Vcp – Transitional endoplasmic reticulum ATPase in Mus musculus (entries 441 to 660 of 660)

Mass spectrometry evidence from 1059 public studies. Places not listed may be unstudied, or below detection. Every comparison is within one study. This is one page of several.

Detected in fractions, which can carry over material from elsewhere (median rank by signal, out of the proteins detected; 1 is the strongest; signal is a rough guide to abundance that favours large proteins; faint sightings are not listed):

* heart left ventricle, soluble fraction | #110 of 3800 (1 study)
* kidney, extracted fraction | #90 of 2300 (1 study)
* cerebral cortex, synaptosomes | #150 of 6400 (2 studies, 87 to 220)
* primary neurons, culture medium | #41 of 470 (1 study)
* neocortex, polysomes | #86 of 2000 (1 study)
* thymus, ribosomes | #30 of 230 (1 study)
* frontal cortex, synaptosomes | #110 of 3000 (1 study)
* 3T3-J2 fibroblasts, culture medium | #69 of 1100 (1 study)
* brain, amyloid plaques | #52 of 610 (1 study)
* bone marrow-derived macrophages, extracellular vesicles | #61 of 830 (1 study)
* cytotoxic T cells, culture medium | #68 of 1000 (1 study)
* bone marrow-derived dendritic cells, phagosomes | #100 of 2300 (1 study)
* cerebral cortex, synaptoneurosomes | #160 of 5500 (2 studies, 80 to 240)
* early differentiated embryonic stem cells, chromatin | #140 of 4200 (1 study)
* mesothelial cells, membranes | #170 of 6000 (1 study)
* lung, integral membranes | #100 of 2200 (1 study)
* dermal fibroblasts, culture medium | #75 of 1200 (2 studies, 22 to 130)
* mouse embryonic fibroblasts, extracellular vesicles | #44 of 380 (1 study)
* bone marrow, membranes | #210 of 8500 (1 study)
* embryonic fibroblasts, chromatin gradient fraction 2 | #110 of 1900 (1 study)
* skeletal muscle, soluble fraction | #140 of 3100 (1 study)
* cortical neurons, axons | #86 of 1100 (1 study)
* RAW264.7 osteoclast-like cells, extracellular vesicles | #63 of 610 (1 study)
* splenic dendritic cells, intracellular compartment | #99 of 1500 (1 study)
* lung, soluble fraction | #110 of 1900 (1 study)
* J774 macrophages, light membranes | #140 of 3100 (1 study)
* liver, nucleus | #140 of 2800 (1 study)
* intestinal organoids, mitochondria | #140 of 2700 (1 study)
* E0771 LM2 cells, plasma membrane | #160 of 3300 (1 study)
* hippocampus, soluble fraction | #110 of 1500 (1 study)
* dental epithelium, cytoplasm | #79 of 790 (1 study)
* cerebellar neurons, axons | #95 of 1100 (1 study)
* primary hepatocytes, culture medium | #150 of 2900 (1 study)
* T-cell blasts, exosomes | #160 of 3100 (1 study)
* urinary bladder, integral membranes | #130 of 1800 (1 study)
* striatum, synaptosomes | #200 of 4300 (2 studies, 120 to 270)
* epiblast stem cells, chromatin | #190 of 4000 (1 study)
* lens, cytoskeleton | #42 of 200 (1 study)
* brain, membranes | #180 of 3700 (4 studies, 45 to 360)
* lung, insoluble fraction | #130 of 2000 (1 study)
* brain endothelial cells, culture medium | #140 of 2000 (1 study)
* C2C12 cells, extracellular vesicles | #71 of 540 (1 study)
* brain microvessels, microvascular fragments | #300 of 9100 (1 study)
* T cells, extracellular vesicles | #78 of 620 (1 study)
* lung, nuclear extract | #280 of 7400 (1 study)
* reprogrammed hepatocytes, culture medium | #130 of 1700 (1 study)
* Engelbreth-Holm-Swarm sarcoma, extracellular matrix | #130 of 1600 (1 study)
* liver, membranes | #200 of 3500 (1 study)
* Neuro-2a cells, soluble fraction | #120 of 1300 (1 study)
* fibroblasts, culture medium | #160 of 1900 (2 studies, 77 to 230)
* blood serum, extracellular vesicles (Mus musculus with Leishmania infantum) | #60 of 280 (1 study)
* kidney, integral membranes | #150 of 1700 (1 study)
* hippocampus, autophagic vesicles | #160 of 1800 (1 study)
* embryonic stem cells, nuclear extract | #210 of 3200 (2 studies, 100 to 320)
* skeletal muscle, myofibrillar fraction | #120 of 1100 (1 study)
* C2C12 cells, nucleus | #290 of 5800 (1 study)
* cerebellum, synaptic membranes | #210 of 3000 (1 study)
* pancreatic stellate cells, culture medium | #62 of 260 (1 study)
* liver, ribosomes | #65 of 280 (1 study)
* heart, membranes | #240 of 3800 (2 studies, 150 to 330)
* iKras PDAC cells, RNA-bound proteins (OOPS interface) | #180 of 2200 (1 study)
* embryonic tissues, ribosomes | #95 of 570 (1 study)
* striatum, extracellular vesicles | #110 of 790 (1 study)
* synaptosomes | #200 of 2300 (2 studies, 180 to 210)
* spleen, integral membranes | #190 of 2200 (1 study)
* Renca cells, extracellular vesicles | #120 of 840 (1 study)
* skeletal muscle, insoluble fraction | #170 of 1800 (1 study)
* spleen macrophages, culture medium | #69 of 280 (1 study)
* prostate dorsolateral lobe, extracellular matrix | #140 of 1200 (1 study)
* brain, mitochondria | #220 of 2700 (2 studies, 210 to 230)
* embryonic stem cells, ribosome-associated proteins | #120 of 730 (1 study)
* hippocampus, synaptosomes | #270 of 3900 (6 studies, 88 to 420)
* mast cell intracellular traps, secretome | #92 of 440 (1 study)
* MC3T3-E1 cells, matrix vesicles | #180 of 1600 (1 study)
* T-cell blasts, T-cell immunological synaptosomes | #260 of 3300 (1 study)
* RAW264.7 cells, culture medium | #120 of 680 (1 study)
* 4T1 cells, microvesicles | #98 of 460 (1 study)
* placenta, extracellular vesicles | #160 of 1200 (1 study)
* blood plasma, extracellular vesicles | #160 of 1200 (2 studies, 95 to 230)
* brain, extracellular vesicles | #190 of 1700 (4 studies, 81 to 370)
* tail tendon, soluble fraction | #240 of 2600 (1 study)
* dental epithelium, nucleus | #210 of 2000 (1 study)
* striatum synaptosomes, synaptosomes | #240 of 2500 (1 study)
* brain and spinal cord, myelin | #310 of 4400 (1 study)
* brain, nucleus | #260 of 3100 (1 study)
* triceps brachii muscle, myofibrillar fraction | #100 of 460 (1 study)
* primary hepatocytes, insoluble fraction | #230 of 2200 (1 study)
* kidney, ribosomes | #88 of 310 (1 study)
* brown adipose tissue, mitochondria | #200 of 1500 (3 studies, 140 to 360)
* embryonic stem cells, nucleus | #330 of 4200 (3 studies, 60 to 410)
* splenic dendritic cells, plasma membrane | #190 of 1400 (1 study)
* GT1-7 cells, light organelle pellet | #310 of 3500 (1 study)
* forebrain, integral membranes | #240 of 1900 (1 study)
* cytotoxic T cells, extracellular vesicles | #180 of 1100 (2 studies, 41 to 310)
* brain, ribosomes | #100 of 340 (1 study)
* Matrigel, extracellular matrix | #120 of 460 (1 study)
* brain, synaptosomes | #240 of 1800 (1 study)
* prefrontal cortex, synaptic membranes | #310 of 3100 (1 study)
* embryonic stem cells, ribosome pellet | #150 of 730 (1 study)
* tail tendon, high salt/SDS extract | #200 of 1100 (1 study)
* hepatic stellate cells, membranes | #360 of 3900 (1 study)
* brain, myelin | #210 of 1300 (2 studies, 140 to 290)
* inferior colliculus, synaptosome-enriched P2 fraction | #400 of 4700 (1 study)
* GT1-7 cells, mitochondria | #360 of 3400 (1 study)
* intestine, integral membranes | #270 of 1900 (1 study)
* heart, mitochondria | #280 of 2000 (3 studies, 270 to 420)
* stem cells, chromatin | #410 of 4300 (1 study)
* cerebral cortex, synaptic fraction | #260 of 1700 (1 study)
* striatum, crude synaptosomes | #180 of 830 (1 study)
* liver, nuclear extract | #520 of 6500 (1 study)
* hippocampus, P2 membrane fraction | #350 of 2900 (1 study)
* kidney, nuclear extract | #550 of 7200 (1 study)
* induced regulatory T cells, cell surface | #320 of 2400 (1 study)
* skeletal muscle, cytosol | #260 of 1500 (1 study)
* bone marrow-derived macrophages, phagosomes | #320 of 2100 (1 study)
* brain, peptide fraction (molecular weight cut-off filtrate) | #170 of 630 (1 study)
* brown adipocytes, mitochondria | #390 of 3200 (1 study)
* B16-F10 cells, protein aggregates | #260 of 1400 (1 study)
* sciatic nerve, myelin | #220 of 1000 (1 study)
* embryonic fibroblasts, chromatin gradient fraction 4 | #310 of 1900 (1 study)
* hippocampus, synaptic membranes | #390 of 2900 (1 study)
* RAW264.7 cells, phagosomes | #390 of 2800 (1 study)
* M1 myeloid leukemia cells, cell surface | #240 of 990 (1 study)
* heart, decellularized extracellular matrix | #400 of 2600 (1 study)
* pancreas, extracellular matrix-enriched fraction | #280 of 1200 (1 study)
* liver, mitochondria | #380 of 2200 (3 studies, 360 to 430)
* skeletal muscle, integral membranes | #280 of 1100 (1 study)
* RAW264.7 cells, extracellular vesicles | #260 of 930 (1 study)
* B16-F10 cells, extracellular vesicles | #330 of 1500 (1 study)
* striatum, synaptic mitochondria | #280 of 1000 (1 study)
* embryonic stem cells, chromatin | #560 of 3900 (4 studies, 190 to 990)
* heart, integral membranes | #320 of 1100 (1 study)
* striatum, synaptic membranes | #530 of 2700 (2 studies, 450 to 620)
* embryonic stem cells, mitotic chromosomes | #580 of 3100 (1 study)
* pluripotent stem cells, chromatin | #930 of 5600 (1 study)
* adipocytes, extracellular vesicles | #520 of 1800 (1 study)
* pachytene/diplotene/diakinesis spermatocytes, chromatin | #600 of 2000 (1 study)
* lung, extracellular vesicles | #690 of 2600 (1 study)
* brain, pericentric heterochromatin | #720 of 2800 (1 study)

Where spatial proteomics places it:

* cytosol | E14TG2a cells, RAW264.7 cells

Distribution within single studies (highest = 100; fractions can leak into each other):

* thymus 100, lung 95, spleen 70, kidney 32
* liver nucleus 100, brain nucleus 55, brain pericentric heterochromatin 6, liver pericentric heterochromatin 6
* skeletal muscle 100, gonadal adipose tissue 69, heart 67, subcutaneous white adipose tissue 60, down to spleen 17
* fractions of neural stem cells: cytosol 100, whole 54, nucleus 15
* fractions of 4T1 cells: large extracellular vesicles 100, 2800 g pellet 99, small extracellular vesicles 60, blebbisomes 24, down to motile vesicles 11

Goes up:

* adipocyte-derived extracellular vesicles from epididymal white adipose tissue of male C57BL/6J mice, isolated by size-exclusion chromatography; obese vs lean mice, SEC-isolated AdEVs: 5× (n=4)
* primary B cells from mouse lymph nodes, activated in culture; LPS + IL-4 stimulation vs naive: 1.7× (n=3)
* primary B cells from mouse lymph nodes; activated vs naive: 1.9× (n=3)
* CD19+ B cells sorted from lymph nodes of adult C57BL/6 mice; LPS and IL-4 (24 h) vs naive: 1.6× (n=3)
* B cells purified from lymph nodes of adult C57BL/6 mice; anti-IgM (40 h) vs naive: 1.7× (n=3)
* B cells purified from lymph nodes of adult C57BL/6 mice; anti-IgM + anti-CD40 (40 h) vs naive: 1.7× (n=3)
* B cells purified from lymph nodes of adult C57BL/6 mice; anti-IgM + anti-CD40 + IL-4 (40 h) vs naive: 1.6× (n=3)
* blood plasma of haptoglobin-knockout mice; 5 days after Trypanosoma brucei brucei infection vs before infection, in haptoglobin-knockout mice: 1.9× (n=4)
* carotid artery and aortic vessel segments of ApoE-/- C57BL/6J mice on a high-fat diet after tandem stenosis surgery; unstable plaque vs healthy plaque-free artery: 1.9× (n=8)
* decellularized extracellular matrix of colon from mice; DSS colitis day 80 vs healthy: 1.7× (n=5)
* ribosome-associated proteins enriched by RAPIDASH from mouse E14 embryonic stem cells vs ribosome-containing sucrose cushion pellet from mouse E14 embryonic stem cells; RAPIDASH eluate vs sucrose cushion pellet: 1.6× (n=3)
* medium conditioned for 24 h by gonadal white adipose tissue adipocytes from high-fat-diet-fed mice; medium from Atg7 knockout adipocytes vs medium from wild type adipocytes, both on high-fat diet: 1.7× (n=4)
* ultrapure mitochondria isolated from hearts of 17-week-old mice; Ssbp1 knockout vs control: 4.2× (n=5)
* heart tissue of mice; heterozygous Chchd10 mutant knock-in vs wild type: 1.5× (n=4)
* Percoll-purified mitochondria from hearts of mice; Polrmt knockout vs control: 2.6× (n=9)
* Percoll-purified mitochondria from hearts of mice; Lrpprc knockout vs control at 7 weeks of age: 11× (n=4)
* mini-gut organoids grown from mouse Lgr5+ intestinal stem cells in Matrigel; differentiated enterocyte-like state (Wnt inhibition with IWP-2) vs crypt-like state (Wnt stimulation with CHIR99021): 1.5× (n=3)
* mini-gut organoids grown in Matrigel from mouse Lgr5+ intestinal stem cells; differentiated (Wnt inhibition, IWP-2) vs crypt-like (Wnt stimulation, CHIR99021): 1.5× (n=3)
* peptidisc membrane protein library from liver of mice; high-fat diet with ethanol in drinking water vs untreated: 2× (n=3)
* allograft tumors of mouse melanoma cells grown in C57BL/6 mice; Ndufs4 knockout vs non-targeting control: 1.3× (n=4)

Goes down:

* blood plasma of C57BL/6 (Black) mice; 12 days after Trypanosoma brucei brucei infection vs before infection, in control Black mice: 1.9× (n=3)
* blood serum of adult male C57BL/6JCrl mice; adenine-induced chronic kidney disease vs control diet, both vehicle-treated: 3× (n=5)
* mouse embryonic fibroblasts and early iPSC colonies during reprogramming with Yamanaka factors; CYLD-deficient vs wild-type, day 3 of reprogramming: 1.5× (n=3)
* mouse embryonic fibroblasts and early iPSC colonies during reprogramming with Yamanaka factors; CYLD-deficient vs wild-type, day 4 of reprogramming: 2.1× (n=3)
* conditioned Opti-MEM medium (secretome) of doxycycline-induced Cas9 mouse embryonic fibroblasts; Dmxl1 and Dmxl2 double knockout vs control sgRNA: 1.8× (n=5)
* gastrocnemius muscle of adult male mice; COX10 knockout vs wild type: 1.5× (n=3)
* extracellular vesicles from J774 mouse macrophage cultures; Coxiella burnetii infection vs uninfected: 1.5×
* liver of C57BL/6N-background mice; Apc/Smad4 intestinal cancer cachexia vs wild-type littermates, males: 1.4× (n=2)
* liver of adult C57BL/6 mice; NRF1 knockout vs control: 1.8× (n=12)
* matrix vesicles isolated from extracellular matrix of MC3T3-E1 mouse osteoblast cultures; day 21 vs day 7 of osteogenic differentiation: 1.5× (n=3)
* mouse NIH/3T3 fibroblasts; cycloheximide vs control: 1.8× (n=4)

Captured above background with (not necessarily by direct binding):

* nuclear extracts of mouse alveolar soft part sarcoma tumors from a genetic mouse model; anti-ASPSCR1 IP vs control IgG IP: 4.3× (n=2)
* immunoprecipitates from the cytoplasmic fraction of mouse B16 melanoma cells; anti-EZH2 pull-down vs IgG control: 73× (n=3)
* BioID streptavidin pull-downs from cultured mouse cortical neurons; SNCA BioID pull-down vs luciferase BioID control: 2.3× (n=3)
* affinity pull-downs from cultured mouse cells; TUBA4A pull-down vs GFP alone: 2.3× (n=8)
* immunoprecipitates from E11.5 mouse embryos; IFT140 pull-down vs GFP control pull-down, in wild-type embryos: 3.1× (n=6)
* anti-FLAG pull-downs from Eif4a2-knockout mouse embryonic stem cells; FLAG-Eif4a2 PTC pull-down vs empty FLAG vector: 2.6× (n=3)
* anti-HDAC6 pull-downs from mouse fibroblast cells; HDAC6 pull-down in wild-type vs HDAC6 knockout cells, both treated with cytochalasin D: 2.1× (n=3)
* anti-FLAG pull-downs from hearts of adult mice; FLAG-MTFP1 pull-down vs wild type control pull-down: 2.2× (n=4)
* anti-GR chromatin pull-downs from liver of mice on a low-fat diet vs anti-IgG chromatin pull-downs from liver of mice on a low-fat diet; GR ChIP vs IgG ChIP, low-fat diet: 100× (n=3)
* anti-GR chromatin pull-downs from liver of mice on a high-fat diet vs anti-IgG chromatin pull-downs from liver of mice on a high-fat diet; GR ChIP vs IgG ChIP, high-fat diet: 160× (n=3)
* anti-human alpha-1 antitrypsin immunoprecipitates from livers of male C57BL/6J mice; anti-Z-AAT immunoprecipitation in PiZ mice vs in wild-type mice: 36× (n=4)
* streptavidin pull-downs from medial forebrain bundle of adult mice with APEX2 expressed in dopaminergic neurons; APEX2 labeling vs APEX2-negative control: 14× (n=4)
* streptavidin pull-downs from mouse N2a cells stably expressing myc-APEX2-CCNF; APEX2-CCNF biotinylation with biotin-phenol vs without biotin-phenol: 9.2× (n=3)
* pull-downs with biotinylated peptides from sciatic nerve axoplasm of mice; R3 peptide pull-down vs A3 control peptide pull-down: 6.1× (n=3)
* streptavidin pull-downs from striatum of adult mice with APEX2 expressed in dopaminergic neurons; APEX2 labeling vs APEX2-negative control: 28× (n=4)
* streptavidin pull-downs from ventral midbrain of adult mice with APEX2 expressed in dopaminergic neurons; APEX2 labeling vs APEX2-negative control: 29× (n=4)

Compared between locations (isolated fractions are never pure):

* Mus musculus 4T1 cells; big EVs vs small EVs: 9.1× lower (n=3)
* extracellular vesicles from mouse 4T1 breast cancer cells; MoVes vs small EVs: 5× lower (n=3)
* extracellular vesicles from mouse 4T1 breast cancer cells; MoVes vs large EVs: 11× lower (n=3)
* Mus musculus; brain capillary fraction vs whole brain lysate: 1.6× lower (n=4)
* Mus musculus synaptic membranes; cerebellum vs hippocampus, males: 1.5× higher (n=4)
* Mus musculus; Lgr5-high cells vs Lgr5-low cells: 1.8× lower (n=12)
* Mus musculus; liver vs brain: 1.3× higher (n=2)
* Mus musculus liver; pericentric heterochromatin vs whole nuclei, liver: 11× lower (n=3)
* Mus musculus; liver vs brain: 1.5× higher (n=2)
* Mus musculus; lung vs kidney: 2.5× higher (n=3)
* Mus musculus nuclear extract; lung vs liver, ZT7: 2× higher (n=3)
* mouse neural stem cells; nucleus vs whole cell input: 3.5× lower (n=4)
* mouse neural stem cells; nucleus vs cytosol: 6.4× lower (n=4)
* myosin-heavy-chain-immunolabeled, laser-microdissected skeletal muscle fibers from soleus and tibialis anterior of wild-type mice; type IIx vs type IIb fibers: 1.6× lower (n=13)
* Mus musculus T-cell blasts; TIS vs parental cell lysate: 2.2× lower (n=3)

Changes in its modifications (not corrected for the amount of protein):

* K18 ubiquitylation (GlyGly on lysine) (Q01853): tibialis anterior muscle of adult C57BL/6 mice electroporated with plasmid; MuRF1 overexpression vs empty vector control: 3.4× higher (n=4)
* K231 ubiquitylation (GlyGly on lysine) (Q01853): tibialis anterior muscle of adult C57BL/6 mice electroporated with plasmid; MuRF1 overexpression vs empty vector control: 2.5× higher (n=4)
* K668 ubiquitylation (GlyGly on lysine) (Q01853): tibialis anterior muscle of adult C57BL/6 mice electroporated with plasmid; MuRF1 overexpression vs empty vector control: 2.4× higher (n=4)
* K8 ubiquitylation (GlyGly on lysine) (Q01853): tibialis anterior muscle of adult C57BL/6 mice electroporated with plasmid; MuRF1 overexpression vs empty vector control: 2.2× higher (n=4)
* S197 phosphorylation (Q01853): mouse Ba/F3 pro-B cells expressing JAK2 V617F; Ybx1 shRNA knockdown vs non-targeting shRNA: 1.6× higher (n=4)
* S197 phosphorylation (Q01853): cortex of 4-6 week-old mice; TrkC D240A;D242A knock-in vs wild type: 1.6× lower (n=4)
* S3 phosphorylation (Q01853): mouse embryonic stem cells grown in SILAC medium; etoposide (0.5 µM, 4 h) vs untreated: 2.1× higher (n=2)
* S705 phosphorylation (Q01853): quiescent primary lung fibroblasts from mice, grown to confluence in culture; 32 °C vs 37 °C, both in 350 mOsm/l medium: 1.6× lower (n=2)
* S746 phosphorylation (Q01853): ULK1/ULK2 double knockout mouse embryonic fibroblasts; human ULK1 re-expression vs vector control, both starved in HBSS: 1.8× higher (n=5)
* S748 phosphorylation (Q01853): mouse 3T3-L1 adipocytes differentiated in culture; dexamethasone vs untreated, both insulin-stimulated: 2.1× lower (n=4)
* S748 phosphorylation (Q01853): mouse 3T3-L1 adipocytes differentiated in culture; TNF vs untreated, both insulin-stimulated: 1.5× lower (n=4)
* S748 phosphorylation (Q01853): mouse 3T3-L1 adipocytes differentiated in culture; dexamethasone vs untreated, both unstimulated: 1.9× lower (n=4)
* S770 phosphorylation (Q01853): hippocampus of adult male C57BL/6N mice; pilocarpine-induced status epilepticus vs mock treatment, both 4 h after, diazepam given to both: 1.3× higher (n=4)